# Sus scrofa HBS1L (HBS1 like translational GTPase)

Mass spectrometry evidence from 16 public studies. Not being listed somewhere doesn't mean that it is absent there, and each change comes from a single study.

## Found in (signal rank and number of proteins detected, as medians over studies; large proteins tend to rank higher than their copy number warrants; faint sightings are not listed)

- skeletal muscle	no. 420 of 780 (1 study)
- left ventricle	no. 1400 of 5000 (1 study)
- left atrium	no. 1500 of 5200 (1 study)
- right atrium	no. 1500 of 5200 (1 study)
- right ventricle	no. 1500 of 5000 (1 study)
- granulosa cells	no. 1700 of 4300 (1 study)
- skeletal muscle	no. 1500 of 3000 (1 study)
- pancreas	no. 2200 of 6500 (2 studies, 1400 to 3000)
- anterior pituitary cells	no. 2200 of 6400 (1 study)
- pancreatic ductal organoids	no. 2600 of 8300 (1 study)
- cerebral cortex	no. 2000 of 4600 (1 study)
- lung lower lobe	no. 1700 of 3200 (1 study)
- lung upper lobe	no. 1800 of 2900 (1 study)
- caudate nucleus	no. 2400 of 5100 (1 study)
- ileum	no. 2000 of 3300 (1 study)
- proximal colon	no. 2200 of 3500 (1 study)
- lung	no. 3100 of 6100 (1 study)
- longissimus dorsi muscle	no. 2900 of 5100 (1 study)
- liver	no. 3200 of 5600 (1 study)
- endometrium	no. 3300 of 5100 (1 study)
- pituitary gland	no. 4000 of 6400 (1 study)

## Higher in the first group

- 6 months vs 0 months old, large-body Lijiang pigs [longissimus dorsi muscle of large-body Lijiang pigs]: 2× (n=3)
- 6 months vs 0 months old, small-body Lijiang pigs [longissimus dorsi muscle of small-body Lijiang pigs]: 1.8× (n=3)

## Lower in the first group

- Duchenne muscular dystrophy model (DMD exon 52 deletion) vs wild type [skeletal muscle (tibialis cranialis) of 3.5-month-old pigs]: 1.6× (n=3)